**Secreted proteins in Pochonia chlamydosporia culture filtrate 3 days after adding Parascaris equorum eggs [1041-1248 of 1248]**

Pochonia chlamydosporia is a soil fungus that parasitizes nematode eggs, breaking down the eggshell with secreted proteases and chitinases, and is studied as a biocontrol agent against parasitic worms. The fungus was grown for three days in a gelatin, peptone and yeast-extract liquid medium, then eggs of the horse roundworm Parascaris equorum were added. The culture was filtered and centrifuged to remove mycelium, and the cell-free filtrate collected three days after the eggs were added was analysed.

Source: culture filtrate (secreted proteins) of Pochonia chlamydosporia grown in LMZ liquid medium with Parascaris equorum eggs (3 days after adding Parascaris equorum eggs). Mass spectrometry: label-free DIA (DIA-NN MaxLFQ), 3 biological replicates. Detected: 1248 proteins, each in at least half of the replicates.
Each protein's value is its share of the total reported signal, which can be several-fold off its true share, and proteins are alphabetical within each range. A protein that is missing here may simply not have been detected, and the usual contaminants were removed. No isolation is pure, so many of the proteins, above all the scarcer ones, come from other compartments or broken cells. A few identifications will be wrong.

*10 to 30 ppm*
CLP1 (Polynucleotide 5'-hydroxyl-kinase GRC3); MRI1 (Methylthioribose-1-phosphate isomerase); VFPPC_00006 (Uncharacterized protein); VFPPC_00019 (Uncharacterized protein); VFPPC_00045 (Extracellular SCP domain-containing protein Pry1); VFPPC_00150 (Major facilitator superfamily transporter); VFPPC_00163 (cAMP-dependent protein kinase regulatory subunit); VFPPC_00206 (Protein dopey); VFPPC_00289 (Streptomycin biosynthesis protein StrI); VFPPC_00366 (Inosine-uridine preferring nucleoside hydrolase); VFPPC_00379 (IdgA domain-containing protein); VFPPC_00401 (Tubulin-specific chaperone A); VFPPC_00512 (Cell cycle checkpoint protein RAD17); VFPPC_00661 (Transcription initiation factor iif).
VFPPC_00917 (Sugar phosphate transporter domain-containing protein); VFPPC_00943 (NlpC/P60-like cell-wall peptidase); VFPPC_01010 (N-acetylgalactosaminide beta-1,3-galactosyltransferase); VFPPC_01051 (Glutathione hydrolase); VFPPC_01207 (dihydroxy-acid dehydratase); VFPPC_01235 (Carnosine N-methyltransferase); VFPPC_01390 (EH domain binding protein epsin 2); VFPPC_01486 (Kynurenine formamidase); VFPPC_01498 (Glycoside hydrolase); VFPPC_01578 (Glycoside hydrolase); VFPPC_01599 (5'/3'-nucleotidase SurE); VFPPC_02254 (Phase-specific protein); VFPPC_02583 (O-acyltransferase); VFPPC_02609 (3-isopropylmalate dehydrogenase).
VFPPC_02649 (Translocation complex component); VFPPC_02660 (Ntf2 and rrm domain-containing protein); VFPPC_02764 (Glutathione synthetase); VFPPC_02804 (Phospholipid-transporting ATPase); VFPPC_02903 (Actin cytoskeleton-regulatory complex protein PAN1); VFPPC_02983 (Oxysterol binding protein (Osh7)); VFPPC_03122 (Phytanoyl-CoA dioxygenase family protein); VFPPC_03233 (Aminotransferase); VFPPC_03322 (WSC domain-containing protein); VFPPC_03499 (Glycerol-3-phosphate dehydrogenase); VFPPC_04131 (Importin beta-2 subunit); VFPPC_04212 (Class II aldolase/adducin domain-containing protein); VFPPC_04249 (Glycosyl hydrolase); VFPPC_04544 (RNA polymerase II, large subunit).
VFPPC_04622 (adenine phosphoribosyltransferase); VFPPC_04817 (Rho GTPase activator (Rgd1)); VFPPC_04880 (Glycoside hydrolase family 79 protein); VFPPC_04997 (Translation initiation factor 1A/IF-1); VFPPC_05252 (Pro-apoptotic serine protease NMA111); VFPPC_05524 (Actin binding protein); VFPPC_05852 (Dyp-type peroxidase); VFPPC_05861 (Amidophosphoribosyltransferase); VFPPC_05894 (3-hydroxyisobutyryl-CoA hydrolase); VFPPC_05919 (Histone acetyltransferase type B subunit 2); VFPPC_06294 (beta-glucosidase); VFPPC_06323 (Uncharacterized protein); VFPPC_06406 (AP-1 complex subunit mu-1); VFPPC_06447 (Metallo-beta-lactamase type 2).
VFPPC_06495 (Formyltetrahydrofolate deformylase); VFPPC_06511 (Peptidase A1); VFPPC_06639 (Alpha-amylase A type-3); VFPPC_06707 (Dolichyl-phosphate-mannose--protein mannosyltransferase); VFPPC_07103 (Oxidoreductase); VFPPC_07159 (HAD-like domain-containing protein); VFPPC_07216 (O-methyltransferase, family 3); VFPPC_07286 (Tyrosine decarboxylase); VFPPC_07526 (Fes/CIP4 domain-containing protein); VFPPC_07697 (Alpha beta hydrolase fold-1 protein); VFPPC_07968 (Vacuolar import and degradation protein 27); VFPPC_08078 (Uncharacterized protein); VFPPC_08079 (AP complex subunit beta); VFPPC_08128 (VHS domain-containing protein).
VFPPC_08211 (Glycoside hydrolase, superfamily); VFPPC_08257 (SAS complex, SAS5 subunit/transcription initiation factor IID, subunit 14); VFPPC_08283 (Glycoside hydrolase, family 3); VFPPC_08289 (t-SNARE protein); VFPPC_08417 (Histidine biosynthesis trifunctional protein); VFPPC_08816 (Amidase); VFPPC_08821 (Epsin-3); VFPPC_08833 (Peptidase S9 prolyl oligopeptidase active site-containing protein); VFPPC_08874 (Allergen); VFPPC_09176 (HpcH/HpaI aldolase/citrate lyase family protein); VFPPC_09459 (Translin family protein); VFPPC_09507 (Acyl-CoA dehydrogenase family protein); VFPPC_09549 (FAD dependent oxidoreductase); VFPPC_09559 (Protein phosphatase 2C).
VFPPC_09573 (Imidazole glycerol phosphate synthase hisHF); VFPPC_09665 (feruloyl esterase); VFPPC_09976 (Short-chain dehydrogenase/reductase family protein); VFPPC_10022 (Alginate lyase 2); VFPPC_10026 (Caspase-like protein); VFPPC_10266 (Protein phosphatase 2C, manganese/magnesium aspartate binding site); VFPPC_10453 (Proteinase inhibitor I4); VFPPC_10576 (EthD domain-containing protein); VFPPC_10667 (CHAP domain-containing protein); VFPPC_10759 (Right handed beta helix region domain-containing protein); VFPPC_10828 (Amine oxidase); VFPPC_10888 (Aggrecan core protein isoform 1); VFPPC_11640 (Uncharacterized protein); VFPPC_11722 (FAD dependent oxidoreductase family protein).
VFPPC_12701 (E3 ubiquitin-protein ligase); VFPPC_12794 (Dolichyl-phosphate-mannose--protein mannosyltransferase); VFPPC_12893 (Ornithine carbamoyltransferase, mitochondrial); VFPPC_13045 (Thioredoxin domain-containing protein); VFPPC_13184 (RNA binding protein Nrd1); VFPPC_13282 (DUF1348-domain-containing protein); VFPPC_13332 (Aminomethyl transferase); VFPPC_13382 (Phosphomannomutase); VFPPC_13385 (Peroxisomal ATPase PEX1); VFPPC_13423 (Endo-1,3(4)-beta-glucanase); VFPPC_13466 (Histidine phosphotransferase HPT1p); VFPPC_13469 (Mitochondrial thiamine pyrophosphate carrier 1); VFPPC_13491 (Guanine deaminase); VFPPC_13655 (GTP cyclohydrolase II).
VFPPC_13659 (Inactive metallocarboxypeptidase ECM14); VFPPC_13692 (Small oligopeptide transporter, OPT family); VFPPC_13832 (2,6-dihydropseudooxynicotine hydrolase); VFPPC_14067 (O-methyltransferase); VFPPC_14292 (Uncharacterized protein); VFPPC_14300 (WSC domain-containing protein); VFPPC_14313 (DSBA oxidoreductase); VFPPC_14338 (Histone chaperone); VFPPC_14341 (Mitochondrial protein Fmp25); VFPPC_14363 (GATA transcription factor LreA); VFPPC_14570 (Mannose-6-phosphate isomerase); VFPPC_14721 (Nicotinate-nucleotide pyrophosphorylase [carboxylating]); VFPPC_14751 (Uncharacterized protein); VFPPC_14853 (Endo-chitosanase).
VFPPC_15125 (Conserved oligomeric Golgi complex subunit 4); VFPPC_15589 (Zinc finger domain-containing protein); VFPPC_15667 (Inositol-1-monophosphatase); VFPPC_15930 (Sugar porter (SP) family MFS transporter); VFPPC_16120 (Superoxide dismutase); VFPPC_16134 (NAD(P)H-hydrate epimerase); VFPPC_16246 (Phosphoglycerate mutase family protein); VFPPC_16432 (Gamma interferon inducible lysosomal thiol reductase (GILT)); VFPPC_16821 (Dolichyl-diphosphooligosaccharide--protein glycosyltransferase subunit WBP1); VFPPC_16896 (Uncharacterized protein); VFPPC_17000 (Peptide hydrolase).

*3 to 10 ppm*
NOP7 (Pescadillo homolog); VFPPC_00171 (Glucanase B); VFPPC_00322 (S-adenosylmethionine synthase); VFPPC_00610 (pyridoxal kinase); VFPPC_00798 (Disintegrin-like metalloprotease); VFPPC_00985 (Alpha-aminoadipate reductase); VFPPC_00994 (Protein arginine N-methyltransferase); VFPPC_01011 (Hsp70 family chaperone); VFPPC_01221 (Glutamate-rich WD repeat-containing protein 1); VFPPC_01568 (Menaquinone methyltransferase related to dlpA protein); VFPPC_01765 (beta-galactosidase); VFPPC_01775 (D-isomer specific 2-hydroxyacid dehydrogenase); VFPPC_01778 (alpha-glucosidase); VFPPC_02218 (Uncharacterized protein); VFPPC_02424 (Phosphate transporter); VFPPC_02487 (NmrA family protein); VFPPC_02922 (Catalase).
VFPPC_02980 (RNA binding protein); VFPPC_03047 (FAD-binding protein); VFPPC_03136 (Glutamate--cysteine ligase); VFPPC_03767 (alpha-L-fucosidase); VFPPC_03768 (Uncharacterized protein); VFPPC_03790 (EthD domain-containing protein); VFPPC_04030 (ACT domain-containing protein); VFPPC_04233 (Probable dipeptidyl-aminopeptidase B); VFPPC_04301 (Esterase/lipase); VFPPC_04677 (Uncharacterized protein); VFPPC_04976 (Thimet oligopeptidase); VFPPC_05098 (GCN5-related N-acetyltransferase (GNAT) domain-containing protein); VFPPC_05503 (TATA element modulatory factor 1 TATA binding domain-containing protein); VFPPC_05557 (60S ribosomal protein L2); VFPPC_05908 (DNA replication licensing factor MCM5); VFPPC_05951 (Endo-chitosanase); VFPPC_06078 (GTP-binding protein 1).
VFPPC_06426 (beta-N-acetylhexosaminidase); VFPPC_07039 (Xaa-Pro aminopeptidase); VFPPC_07174 (Glutathione-S-transferase theta, GST); VFPPC_07200 (D-alanyl-d-alanine carboxypeptidase); VFPPC_07310 (non-specific serine/threonine protein kinase); VFPPC_08015 (Haloacid dehalogenase); VFPPC_08036 (Suaprga1-like protein); VFPPC_08072 (alpha-1,2-Mannosidase); VFPPC_08288 (DUF52 domain-containing protein); VFPPC_08826 (Aurora kinase); VFPPC_08952 (Polybromo-1); VFPPC_09152 (Glutamyl-tRNA(Gln) amidotransferase subunit A); VFPPC_09215 (NADPH dehydrogenase); VFPPC_09407 (Penicillin-binding protein); VFPPC_09856 (NAP family protein); VFPPC_10158 (Cerato-platanin); VFPPC_10168 (Disintegrin and metalloproteinase domain-containing protein B).
VFPPC_10416 (Glycosyl hydrolase); VFPPC_10570 (Beta-lactamase family protein); VFPPC_10836 (FAD-binding protein); VFPPC_11196 (Carboxylic ester hydrolase); VFPPC_12841 (ATP-dependent (S)-NAD(P)H-hydrate dehydratase); VFPPC_12966 (threonine synthase); VFPPC_13259 (Flotillin domain-containing protein); VFPPC_13545 (Phosphatidylglycerol/phosphatidylinositol transfer protein); VFPPC_13844 (tRNA guanosine-2'-O-methyltransferase TRM11); VFPPC_13882 (ABC transporter); VFPPC_14247 (argininosuccinate synthase); VFPPC_14473 (FAD dependent oxidoreductase); VFPPC_15170 (Emp24/gp25L/p24 family protein); VFPPC_15506 (Class I alpha-mannosidase); VFPPC_15559 (Cysteine synthase B); VFPPC_17844 (Karyopherin); VFPPC_17895 (G-protein beta subunit).
VFPPC_18751 (Arginase family domain-containing protein).

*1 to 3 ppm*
VFPPC_01676 (Metalloprotease); VFPPC_10885 (Acetolactate synthase).